## CELE_W05H9.1 – Lysosome-Related Organelle protein in Caenorhabditis elegans

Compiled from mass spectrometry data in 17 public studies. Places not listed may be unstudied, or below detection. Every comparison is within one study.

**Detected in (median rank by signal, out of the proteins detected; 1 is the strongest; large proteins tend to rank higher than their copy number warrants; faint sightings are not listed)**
  adult worm  #120 of 1900 (1 study)
  young adult  #620 of 5200 (2 studies, 590 to 640)
  dauer larva  #530 of 3100 (1 study)
  intestine  #610 of 2100 (1 study)
  whole organism  #820 of 3800 (3 studies, 400 to 1200)
  whole body  #1200 of 4900 (4 studies, 260 to 2200)
  whole animal  #910 of 2200 (3 studies, 370 to 1200)
  larva  #2000 of 3300 (1 study)

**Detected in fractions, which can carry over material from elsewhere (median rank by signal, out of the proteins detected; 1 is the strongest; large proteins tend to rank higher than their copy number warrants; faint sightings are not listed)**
  whole-animal lysate, soluble fraction  #730 of 4000 (1 study)

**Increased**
  adult day 10 vs adult day 1 [single whole adult Caenorhabditis elegans worms]: 180× (n=10)
  adult day 5 vs adult day 1 [single whole adult Caenorhabditis elegans worms]: 47× (n=11)
  adult day 10 vs adult day 5 [single whole adult Caenorhabditis elegans worms]: 3.6× (n=10)
  UV-B (60 mJ/cm2, 6 h) vs mock treatment [whole L1 larvae of Caenorhabditis elegans (wild type N2)]: 2.1× (n=5)
  UV-B (60 mJ/cm2, 6 h) vs mock treatment [whole L1 larvae of Caenorhabditis elegans lin-52(n771) mutants]: 2.2× (n=5)
  day 5 vs day 1 of adulthood, wild type [whole adult C. elegans worms]: 2.8× (n=4)
  day 15 vs day 1 of adulthood, wild type [whole adult C. elegans worms]: 6.2× (n=4)
  adult day 12 vs adult day 2, both control RNAi [whole adult Caenorhabditis elegans worms fed E. coli HT115]: 12× (n=5)
  200 µg/mL silica nanoparticles vs water mock control [whole 4-day-old adult Caenorhabditis elegans EG1285 unc-47p::GFP GABAergic reporter worms]: 1.6× (n=6)

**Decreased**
  glo-1(zu391) mutant vs wild type [intestine dissected from single adult Caenorhabditis elegans]: 9.7× (n=6)
  L3 larvae (exiting dauer) vs dauer larvae [whole daf-2(e1370) mutant Caenorhabditis elegans larvae]: 21× (n=3)

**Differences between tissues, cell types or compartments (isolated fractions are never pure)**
  gonad vs intestine, tissue pooled from five worms [Caenorhabditis elegans]: quantified only in intestine, 5 worms (n=4)
  gonad vs intestine [Caenorhabditis elegans]: quantified only in intestine (n=3)